Ribosomal RNA small subunit methyltransferase J (rsmJ) in Escherichia coli [P68567]

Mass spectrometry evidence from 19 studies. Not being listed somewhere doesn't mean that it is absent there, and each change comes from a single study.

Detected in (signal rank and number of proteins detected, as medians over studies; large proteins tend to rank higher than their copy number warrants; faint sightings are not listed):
- cultured cells  #1300 of 2200 (14 studies, middle half 930 to 1400)

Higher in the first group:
- Escherichia coli MG1655 cells grown in LB | dnaKJ deletion vs wild type | 4.9x (n=2)
- Escherichia coli MG1655 cells grown in LB | dnaKJ and lon deletion vs wild type | 5.3x (n=2)
- Escherichia coli K-12 cells | editing-deficient IleRS vs wild-type IleRS, both with clpB deletion and valine added | 1.8x (n=4)
- Escherichia coli K-12 cells | editing-deficient IleRS vs wild-type IleRS, both with clpB deletion and norvaline added | 1.7x (n=4)
- Escherichia coli K-12 cells | valine added vs no addition, editing-deficient IleRS with clpB deletion | 1.9x (n=4)
- Escherichia coli K-12 DH5α cells grown in M9LB medium | early stationary phase vs exponential phase | 1.5x (n=3)

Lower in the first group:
- engineered formatotrophic Escherichia coli K4 strains carrying the mevalonate pathway plasmid | K4M* strain vs K4e parental strain, during mevalonate production | 4.7x (n=4)
- engineered formatotrophic Escherichia coli K4 strains carrying the mevalonate pathway plasmid | evolved K4Me1 vs K4e parental strain, during mevalonate production | 6.5x (n=4)
- engineered formatotrophic Escherichia coli K4 strains carrying the mevalonate pathway plasmid | evolved K4Me2 vs K4e parental strain, during mevalonate production | 4.7x (n=4)
- engineered formatotrophic Escherichia coli K4 strains | K4M* strain vs K4e parental strain | 3.7x (n=3); this study has 2 more such comparisons
- soluble fraction of E. coli delta metC cells grown in minimal medium to stationary phase | Resc4 expression vs natural metC expression | 1.8x (n=3)

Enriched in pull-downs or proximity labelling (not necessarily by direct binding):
- pull-downs from Escherichia coli MG1655 lysate with immobilized DXPS-ABP 1 adducts | DXPS-ABP 1 adduct pull-down vs biotin control | 2.4x (n=3, technical repeats)